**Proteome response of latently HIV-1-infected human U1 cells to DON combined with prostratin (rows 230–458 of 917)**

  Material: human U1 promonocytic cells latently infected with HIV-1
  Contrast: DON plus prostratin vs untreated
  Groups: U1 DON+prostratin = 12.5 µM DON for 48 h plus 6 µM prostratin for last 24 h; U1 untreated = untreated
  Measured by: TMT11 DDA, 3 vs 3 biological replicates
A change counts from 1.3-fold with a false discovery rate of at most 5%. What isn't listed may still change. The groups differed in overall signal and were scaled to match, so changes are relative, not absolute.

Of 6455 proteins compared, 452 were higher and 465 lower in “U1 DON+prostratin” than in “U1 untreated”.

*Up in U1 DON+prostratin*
  Pituitary tumor-transforming gene 1 protein-interacting protein (PTTG1IP) [1.6×, 3/3 agree, q=0.004]
  Superoxide dismutase [Mn], mitochondrial (SOD2) [1.6×, 3/3 agree, q=0.01]
  Cytochrome P450 20A1 (CYP20A1) [1.6×, 3/3 agree, q=0.005]
  RanBP-type and C3HC4-type zinc finger-containing protein 1 (RBCK1) [1.6×, 3/3 agree, q=0.001]
  Dual specificity protein kinase CLK1 (CLK1) [1.6×, 3/3 agree, q=0.003]
  Ferry endosomal RAB5 effector complex subunit 3 (FERRY3) [1.6×, 2/2 agree, q=0.04]
  Putative uncharacterized protein ANP32CP (ANP32CP) [1.6×, 2/2 agree, q=0.04]
  Putative killer cell immunoglobulin-like receptor-like protein KIR3DX1 (KIR3DX1) [1.6×, 3/3 agree, q=0.003]
  Extracellular matrix protein 1 (ECM1) [1.6×, 3/3 agree, q=0.0009]
  Emerin (EMD) [1.6×, 3/3 agree, q=0.002]
  Peroxisome proliferator-activated receptor delta (PPARD) [1.6×, 3/3 agree, q=0.04]
  Non-histone chromosomal protein HMG-17 (HMGN2) [1.6×, 3/3 agree, q=0.002]
  Heparan sulfate 2-O-sulfotransferase 1 (HS2ST1) [1.6×, 3/3 agree, q=0.0006]
  Adhesion G protein-coupled receptor A2 (ADGRA2) [1.6×, 3/3 agree, q=0.04]
  Plasminogen activator inhibitor 2 (SERPINB2) [1.6×, 3/3 agree, q=0.0002]
  Calcium-binding and coiled-coil domain-containing protein 1 (CALCOCO1) [1.6×, 3/3 agree, q=0.001]
  5-oxoprolinase (OPLAH) [1.6×, 3/3 agree, q=0.01]
  NADPH--cytochrome P450 reductase (POR) [1.6×, 3/3 agree, q=8e-05]
  Protein S100-A9 (S100A9) [1.6×, 3/3 agree, q=0.008]
  Zinc finger protein with KRAB and SCAN domains 8 (ZKSCAN8) [1.6×, 2/2 agree, q=0.04]
  Tumor necrosis factor alpha-induced protein 8-like protein 2 (TNFAIP8L2) [1.6×, 3/3 agree, q=0.0003]
  Kinesin-like protein KIF18B (KIF18B) [1.6×, 3/3 agree, q=0.001]
  Eukaryotic translation initiation factor 1b (EIF1B) [1.6×, 3/3 agree, q=0.01]
  Very-long-chain (3R)-3-hydroxyacyl-CoA dehydratase 4 (HACD4) [1.6×, 3/3 agree, q=0.006]
  Kinesin-like protein KIF23 (KIF23) [1.5×, 3/3 agree, q=0.0002]
  Cyclic GMP-AMP synthase (CGAS) [1.5×, 3/3 agree, q=0.001]
  PRA1 family protein 2 (PRAF2) [1.5×, 3/3 agree, q=0.003]
  Lysosomal-associated transmembrane protein 5 (LAPTM5) [1.5×, 3/3 agree, q=0.01]
  Non-histone chromosomal protein HMG-14 (HMGN1) [1.5×, 3/3 agree, q=0.001]
  Beta-1,3-glucosyltransferase (B3GLCT) [1.5×, 2/2 agree, q=0.04]
  L-amino-acid oxidase (IL4I1) [1.5×, 3/3 agree, q=0.02]
  Sphingosine kinase 1 (SPHK1) [1.5×, 3/3 agree, q=0.004]
  Ras-related protein Rab-31 (RAB31) [1.5×, 3/3 agree, q=0.002]
  ADP-ribosylation factor-like protein 1 (ARL1) [1.5×, 3/3 agree, q=0.001]
  Adaptin ear-binding coat-associated protein 1 (NECAP1) [1.5×, 3/3 agree, q=0.005]
  CKLF-like MARVEL transmembrane domain-containing protein 3 (CMTM3) [1.5×, 2/2 agree, q=0.02]
  Optineurin (OPTN) [1.5×, 3/3 agree, q=0.0006]
  Src-like-adapter (SLA) [1.5×, 2/2 agree, q=0.03]
  DNA topoisomerase 2-beta (TOP2B) [1.5×, 3/3 agree, q=0.03]
  Surfeit locus protein 1 (SURF1) [1.5×, 3/3 agree, q=0.008]
  2'-5'-oligoadenylate synthase 3 (OAS3) [1.5×, 3/3 agree, q=0.0004]
  Phostensin (PPP1R18) [1.5×, 3/3 agree, q=0.0002]
  F-box/LRR-repeat protein 12 (FBXL12) [1.5×, 3/3 agree, q=0.001]
  Ubiquitin-conjugating enzyme E2 S (UBE2S) [1.5×, 3/3 agree, q=0.0003]
  Zinc finger MYND domain-containing protein 11 (ZMYND11) [1.5×, 3/3 agree, q=0.005]
  Testis-specific Y-encoded-like protein 1 (TSPYL1) [1.5×, 3/3 agree, q=0.01]
  Protein ARK2N (ARK2N) [1.5×, 3/3 agree, q=0.008]
  DNA dC->dU-editing enzyme APOBEC-3G (APOBEC3G) [1.5×, 2/2 agree, q=0.02]
  Chondroitin sulfate N-acetylgalactosaminyltransferase 2 (CSGALNACT2) [1.5×, 3/3 agree, q=0.01]
  Mechanosensitive cation channel TMEM63A (TMEM63A) [1.5×, 3/3 agree, q=0.006]
  Adenosylhomocysteinase 3 (AHCYL2) [1.5×, 3/3 agree, q=0.001]
  Rho GTPase-activating protein 25 (ARHGAP25) [1.5×, 3/3 agree, q=0.0002]
  Neutral cholesterol ester hydrolase 1 (NCEH1) [1.5×, 3/3 agree, q=0.0004]
  Caspase-7 (CASP7) [1.5×, 3/3 agree, q=0.009]
  Dynein axonemal heavy chain 2 (DNAH2) [1.5×, 3/3 agree, q=0.009]
  Caspase recruitment domain-containing protein 8 (CARD8) [1.5×, 3/3 agree, q=0.005]
  Chromobox protein homolog 5 (CBX5) [1.5×, 3/3 agree, q=0.0002]
  Reticulon-3 (RTN3) [1.5×, 3/3 agree, q=0.0007]
  N-myc-interactor (NMI) [1.5×, 3/3 agree, q=0.002]
  Carabin (TBC1D10C) [1.5×, 3/3 agree, q=0.02]
  Transmembrane protein 230 (TMEM230) [1.5×, 3/3 agree, q=0.01]
  SH3 and PX domain-containing protein 2B (SH3PXD2B) [1.5×, 3/3 agree, q=0.004]
  Estradiol 17-beta-dehydrogenase 11 (HSD17B11) [1.5×, 3/3 agree, q=0.0003]
  Endoplasmic reticulum junction formation protein lunapark (LNPK) [1.5×, 3/3 agree, q=0.0003]
  Transmembrane protein 41B (TMEM41B) [1.5×, 3/3 agree, q=0.01]
  Solute carrier family 26 member 6 (SLC26A6) [1.5×, 3/3 agree, q=0.03]
  Protein-L-histidine N-pros-methyltransferase (METTL9) [1.5×, 3/3 agree, q=0.0004]
  Squalene monooxygenase (SQLE) [1.5×, 3/3 agree, q=0.0005]
  Methyl-CpG-binding protein 2 (MECP2) [1.5×, 3/3 agree, q=0.001]
  Trans-3-hydroxy-L-proline dehydratase (L3HYPDH) [1.5×, 3/3 agree, q=0.02]
  Deaminated glutathione amidase (NIT1) [1.5×, 2/2 agree, q=0.03]
  Coiled-coil domain-containing protein 9 (CCDC9) [1.5×, 3/3 agree, q=0.0003]
  GTPase IMAP family member 1 (GIMAP1) [1.5×, 3/3 agree, q=0.01]
  Tumor necrosis factor alpha-induced protein 8-like protein 3 (TNFAIP8L3) [1.5×, 2/2 agree, q=0.04]
  Membrane-associated progesterone receptor component 1 (PGRMC1) [1.5×, 3/3 agree, q=0.0002]
  Dehydrogenase/reductase SDR family member 7B (DHRS7B) [1.5×, 3/3 agree, q=0.0005]
  Testin (TES) [1.5×, 3/3 agree, q=0.0005]
  Rho GTPase-activating protein 27 (ARHGAP27) [1.5×, 3/3 agree, q=0.0007]
  3-ketodihydrosphingosine reductase (KDSR) [1.5×, 3/3 agree, q=0.0006]
  Core histone macro-H2A.1 (MACROH2A1) [1.5×, 3/3 agree, q=0.0008]
  E3 ubiquitin-protein ligase SH3RF1 (SH3RF1) [1.5×, 3/3 agree, q=0.01]
  Integrin alpha-L (ITGAL) [1.5×, 3/3 agree, q=0.0003]
  Pleckstrin homology domain-containing family O member 2 (PLEKHO2) [1.5×, 3/3 agree, q=0.0004]
  Paraneoplastic antigen Ma6E (PNMA6E) [1.5×, 3/3 agree, q=0.002]
  ADP-ribosylation factor-like protein 6-interacting protein 6 (ARL6IP6) [1.5×, 3/3 agree, q=0.009]
  G2/mitotic-specific cyclin-B1 (CCNB1) [1.5×, 3/3 agree, q=0.0002]
  Translocator protein (TSPO) [1.5×, 3/3 agree, q=0.001]
  Chromodomain-helicase-DNA-binding protein 2 (CHD2) [1.5×, 3/3 agree, q=0.002]
  Fermitin family homolog 3 (FERMT3) [1.5×, 3/3 agree, q=0.0002]
  Ena/VASP-like protein (EVL) [1.5×, 3/3 agree, q=0.0001]
  MAP/microtubule affinity-regulating kinase 3 (MARK3) [1.5×, 3/3 agree, q=0.009]
  High mobility group nucleosome-binding domain-containing protein 4 (HMGN4) [1.5×, 3/3 agree, q=0.01]
  Density-regulated protein (DENR) [1.5×, 3/3 agree, q=0.0002]
  S1 RNA-binding domain-containing protein 1 (SRBD1) [1.5×, 3/3 agree, q=0.0003]
  Sideroflexin-3 (SFXN3) [1.5×, 3/3 agree, q=0.0003]
  Tuberin (TSC2) [1.5×, 3/3 agree, q=0.01]
  Transcriptional repressor CTCF (CTCF) [1.4×, 3/3 agree, q=0.004]
  Myb-related protein B (MYBL2) [1.4×, 3/3 agree, q=0.02]
  Ras-related protein Rap-2b (RAP2B) [1.4×, 3/3 agree, q=0.002]
  Speckle targeted PIP5K1A-regulated poly(A) polymerase (TUT1) [1.4×, 3/3 agree, q=0.002]
  DNA topoisomerase 1 (TOP1) [1.4×, 3/3 agree, q=0.02]
  Hexokinase-3 (HK3) [1.4×, 3/3 agree, q=0.005]
  ER membrane protein complex subunit 5 (MMGT1) [1.4×, 3/3 agree, q=0.006]
  Alpha/beta hydrolase domain-containing protein 17C (ABHD17C) [1.4×, 3/3 agree, q=0.04]
  Tudor and KH domain-containing protein (TDRKH) [1.4×, 3/3 agree, q=0.001]
  Prosaposin (PSAP) [1.4×, 3/3 agree, q=0.0002]
  Golgi SNAP receptor complex member 2 (GOSR2) [1.4×, 3/3 agree, q=0.01]
  ATPase inhibitor, mitochondrial (ATP5IF1) [1.4×, 3/3 agree, q=0.0002]
  Protein C-mannosyl-transferase DPY19L1 (DPY19L1) [1.4×, 3/3 agree, q=0.03]
  Sphingosine-1-phosphate lyase 1 (SGPL1) [1.4×, 3/3 agree, q=0.001]
  RNA-binding protein 47 (RBM47) [1.4×, 3/3 agree, q=0.005]
  Stromal interaction molecule 1 (STIM1) [1.4×, 3/3 agree, q=0.0007]
  N-acylneuraminate cytidylyltransferase (CMAS) [1.4×, 3/3 agree, q=0.0003]
  NADPH oxidase 2 (CYBB) [1.4×, 3/3 agree, q=0.0003]
  Mitogen-activated protein kinase kinase kinase 2 (MAP3K2) [1.4×, 3/3 agree, q=0.004]

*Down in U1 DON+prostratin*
  Interferon-related developmental regulator 2 (IFRD2) [1.7×, 3/3 agree, q=0.002]
  Iron-responsive element-binding protein 2 (IREB2) [1.7×, 3/3 agree, q=0.01]
  E3 ubiquitin-protein ligase CHIP (STUB1) [1.7×, 3/3 agree, q=0.0003]
  TP53-regulated inhibitor of apoptosis 1 (TRIAP1) [1.6×, 3/3 agree, q=0.001]
  Ribosomal protein eL22-like (RPL22L1) [1.6×, 3/3 agree, q=0.01]
  Mitochondrial ribonuclease P catalytic subunit (PRORP) [1.6×, 3/3 agree, q=0.003]
  Fanconi-associated nuclease 1 (FAN1) [1.6×, 2/2 agree, q=0.03]
  Zinc finger CCHC domain-containing protein 9 (ZCCHC9) [1.6×, 3/3 agree, q=0.002]
  Mitochondrial mRNA pseudouridine synthase RPUSD3 (RPUSD3) [1.6×, 2/2 agree, q=0.02]
  Protein FAM32A (FAM32A) [1.6×, 3/3 agree, q=0.01]
  Small ribosomal subunit protein uS15 (RPS13) [1.6×, 3/3 agree, q=0.0007]
  Serine/arginine-rich splicing factor 2 (SRSF2) [1.6×, 3/3 agree, q=0.0003]
  Calcipressin-1 (RCAN1) [1.6×, 3/3 agree, q=0.006]
  Cytochrome c oxidase assembly factor 7 (COA7) [1.6×, 3/3 agree, q=0.0001]
  Serine/threonine-protein kinase Chk1 (CHEK1) [1.6×, 3/3 agree, q=0.0005]
  Activator of basal transcription 1 (ABT1) [1.6×, 3/3 agree, q=0.004]
  NOP protein chaperone 1 (NOPCHAP1) [1.6×, 3/3 agree, q=0.001]
  Ribosome biogenesis protein BRX1 homolog (BRIX1) [1.6×, 3/3 agree, q=8e-05]
  Serine/threonine-protein kinase RIO2 (RIOK2) [1.6×, 3/3 agree, q=0.0003]
  Small ribosomal subunit protein eS7 (RPS7) [1.6×, 3/3 agree, q=0.002]
  Cytochrome c oxidase subunit 7B, mitochondrial (COX7B) [1.6×, 3/3 agree, q=0.0003]
  rRNA-processing protein FCF1 homolog (FCF1) [1.6×, 3/3 agree, q=0.005]
  Nascent polypeptide-associated complex subunit alpha (NACA) [1.6×, 3/3 agree, q=6e-05]
  Large ribosomal subunit protein eL13 (RPL13) [1.6×, 3/3 agree, q=6e-05]
  Myosin-8 (MYH8) [1.6×, 2/2 agree, q=0.006]
  Pentatricopeptide repeat-containing protein 1, mitochondrial (PTCD1) [1.6×, 3/3 agree, q=0.0006]
  Large ribosomal subunit protein eL8 (RPL7A) [1.6×, 3/3 agree, q=0.0002]
  Small nuclear ribonucleoprotein F (SNRPF) [1.6×, 3/3 agree, q=0.0002]
  Large ribosomal subunit protein mL43 (MRPL43) [1.6×, 3/3 agree, q=0.0005]
  Deoxynucleotidyltransferase terminal-interacting protein 2 (DNTTIP2) [1.6×, 3/3 agree, q=0.0002]
  Transferrin receptor protein 1 (TFRC) [1.6×, 3/3 agree, q=5e-05]
  Small ribosomal subunit protein eS24 (RPS24) [1.6×, 3/3 agree, q=0.0002]
  CCAAT/enhancer-binding protein alpha (CEBPA) [1.6×, 3/3 agree, q=0.0005]
  FAST kinase domain-containing protein 2, mitochondrial (FASTKD2) [1.6×, 3/3 agree, q=0.0004]
  Large ribosomal subunit protein bL28m (MRPL28) [1.6×, 3/3 agree, q=0.0003]
  Nascent polypeptide-associated complex subunit alpha-2 (NACA2) [1.6×, 3/3 agree, q=0.001]
  Mitochondrial basic amino acids transporter (SLC25A29) [1.6×, 3/3 agree, q=0.004]
  Nuclear distribution protein nudE-like 1 (NDEL1) [1.6×, 2/2 agree, q=0.05]
  Neuroepithelial cell-transforming gene 1 protein (NET1) [1.6×, 3/3 agree, q=0.005]
  Large ribosomal subunit protein uL23 (RPL23A) [1.6×, 3/3 agree, q=0.0006]
  Palmitoyl-protein thioesterase 1 (PPT1) [1.6×, 3/3 agree, q=0.0002]
  Integrin alpha-4 (ITGA4) [1.6×, 3/3 agree, q=9e-05]
  Deoxyhypusine synthase (DHPS) [1.6×, 3/3 agree, q=0.0005]
  Transcription factor BTF3 (BTF3) [1.6×, 3/3 agree, q=0.0001]
  Nucleoside diphosphate kinase B (NME2) [1.6×, 3/3 agree, q=0.008]
  Small ribosomal subunit protein eS25 (RPS25) [1.6×, 3/3 agree, q=0.001]
  Succinate dehydrogenase assembly factor 3, mitochondrial (SDHAF3) [1.6×, 2/2 agree, q=0.01]
  Large ribosomal subunit protein bL17m (MRPL17) [1.6×, 3/3 agree, q=0.0005]
  Uncharacterized protein KIAA1143 (KIAA1143) [1.6×, 3/3 agree, q=0.0002]
  CCR4-NOT transcription complex subunit 2 (CNOT2) [1.6×, 3/3 agree, q=0.0006]
  Large ribosomal subunit protein mL41 (MRPL41) [1.6×, 3/3 agree, q=0.0005]
  Caprin-1 (CAPRIN1) [1.6×, 3/3 agree, q=0.0001]
  Small ribosomal subunit protein RACK1 (RACK1) [1.6×, 3/3 agree, q=0.0001]
  Large ribosomal subunit protein eL19 (RPL19) [1.6×, 3/3 agree, q=0.0001]
  CD166 antigen (ALCAM) [1.6×, 3/3 agree, q=0.03]
  Protein SDA1 homolog (SDAD1) [1.5×, 3/3 agree, q=0.0003]
  Dimethyladenosine transferase 1, mitochondrial (TFB1M) [1.5×, 3/3 agree, q=0.001]
  Large ribosomal subunit protein eL34 (RPL34) [1.5×, 3/3 agree, q=0.0003]
  N-lysine methyltransferase SMYD2 (SMYD2) [1.5×, 3/3 agree, q=0.04]
  Disintegrin and metalloproteinase domain-containing protein 15 (ADAM15) [1.5×, 2/2 agree, q=0.005]
  Alanine aminotransferase 2 (GPT2) [1.5×, 3/3 agree, q=0.0003]
  Stomatin (STOM) [1.5×, 3/3 agree, q=0.0002]
  Large ribosomal subunit protein uL15 (RPL27A) [1.5×, 3/3 agree, q=0.0001]
  Splicing factor C9orf78 (C9orf78) [1.5×, 3/3 agree, q=0.0001]
  Mothers against decapentaplegic homolog 2 (SMAD2) [1.5×, 3/3 agree, q=0.002]
  Mitochondrial inner membrane protein OXA1L (OXA1L) [1.5×, 3/3 agree, q=0.0007]
  Large ribosomal subunit protein eL33 (RPL35A) [1.5×, 3/3 agree, q=8e-05]
  Acireductone dioxygenase (ADI1) [1.5×, 3/3 agree, q=0.0003]
  Thymosin beta-10 (TMSB10) [1.5×, 3/3 agree, q=0.0002]
  Jupiter microtubule associated homolog 1 (JPT1) [1.5×, 3/3 agree, q=0.0002]
  Pumilio homolog 3 (PUM3) [1.5×, 3/3 agree, q=0.001]
  Large ribosomal subunit protein eL32 (RPL32) [1.5×, 3/3 agree, q=7e-05]
  Small ribosomal subunit protein mS23 (MRPS23) [1.5×, 3/3 agree, q=0.0003]
  Endothelial differentiation-related factor 1 (EDF1) [1.5×, 3/3 agree, q=0.0001]
  Histone H1.10 (H1-10) [1.5×, 3/3 agree, q=0.002]
  Large ribosomal subunit protein uL3 (RPL3) [1.5×, 3/3 agree, q=0.0002]
  GRB10-interacting GYF protein 1 (GIGYF1) [1.5×, 3/3 agree, q=0.01]
  NADH dehydrogenase [ubiquinone] 1 alpha subcomplex subunit 2 (NDUFA2) [1.5×, 3/3 agree, q=0.0003]
  Sodium-dependent multivitamin transporter (SLC5A6) [1.5×, 3/3 agree, q=0.003]
  Large ribosomal subunit protein eL21 (RPL21) [1.5×, 3/3 agree, q=0.0004]
  Basigin (BSG) [1.5×, 3/3 agree, q=0.0001]
  ATP-dependent RNA helicase DDX24 (DDX24) [1.5×, 3/3 agree, q=0.0004]
  Cyclin-dependent kinase 2-associated protein 2 (CDK2AP2) [1.5×, 3/3 agree, q=0.002]
  Small ribosomal subunit protein bS1m (MRPS28) [1.5×, 3/3 agree, q=0.0003]
  BCL-6 corepressor (BCOR) [1.5×, 3/3 agree, q=0.02]
  Small RNA 2'-O-methyltransferase (HENMT1) [1.5×, 3/3 agree, q=0.01]
  GDNF-inducible zinc finger protein 1 (GZF1) [1.5×, 3/3 agree, q=0.02]
  MKI67 FHA domain-interacting nucleolar phosphoprotein (NIFK) [1.5×, 3/3 agree, q=0.0009]
  Cell division cycle-associated protein 2 (CDCA2) [1.5×, 3/3 agree, q=0.002]
  Probable ribosome biogenesis protein RLP24 (RSL24D1) [1.5×, 3/3 agree, q=0.001]
  5'-nucleotidase domain-containing protein 2 (NT5DC2) [1.5×, 3/3 agree, q=0.005]
  Thymidylate synthase (TYMS) [1.5×, 3/3 agree, q=0.001]
  Mitochondrial import inner membrane translocase subunit Tim13 (TIMM13) [1.5×, 3/3 agree, q=0.0003]
  RRP12-like protein (RRP12) [1.5×, 3/3 agree, q=0.0001]
  Ribonuclease T2 (RNASET2) [1.5×, 3/3 agree, q=0.0004]
  Serum response factor-binding protein 1 (SRFBP1) [1.5×, 3/3 agree, q=0.002]
  PR domain zinc finger protein 2 (PRDM2) [1.5×, 3/3 agree, q=0.03]
  Protein O-GlcNAcase (OGA) [1.5×, 3/3 agree, q=0.0002]
  Large ribosomal subunit protein mL49 (MRPL49) [1.5×, 3/3 agree, q=0.0007]
  DNA-binding protein SATB2 (SATB2) [1.5×, 3/3 agree, q=0.0003]
  ELAV-like protein 1 (ELAVL1) [1.5×, 3/3 agree, q=0.0002]
  Membrane cofactor protein (CD46) [1.5×, 3/3 agree, q=0.001]
  Spectrin alpha chain, non-erythrocytic 1 (SPTAN1) [1.5×, 3/3 agree, q=0.0001]
  Large ribosomal subunit protein bL34m (MRPL34) [1.5×, 3/3 agree, q=0.002]
  Angio-associated migratory cell protein (AAMP) [1.5×, 3/3 agree, q=0.0006]
  Endonuclease III-like protein 1 (NTHL1) [1.5×, 3/3 agree, q=0.005]
  Ubiquitin-ribosomal protein eS31 fusion protein (RPS27A) [1.5×, 3/3 agree, q=0.0001]
  Large ribosomal subunit protein uL24m (MRPL24) [1.5×, 3/3 agree, q=0.0004]
  Macrophage migration inhibitory factor (MIF) [1.5×, 3/3 agree, q=0.004]
  Lysosomal dipeptide transporter MFSD1 (MFSD1) [1.5×, 3/3 agree, q=0.007]
  18S rRNA aminocarboxypropyltransferase (TSR3) [1.5×, 3/3 agree, q=0.01]
  Cytochrome c oxidase assembly factor 1 homolog (COA1) [1.5×, 3/3 agree, q=0.006]
  Large ribosomal subunit protein uL3m (MRPL3) [1.5×, 3/3 agree, q=0.0006]
  Histone-lysine N-methyltransferase SETD2 (SETD2) [1.5×, 3/3 agree, q=0.0005]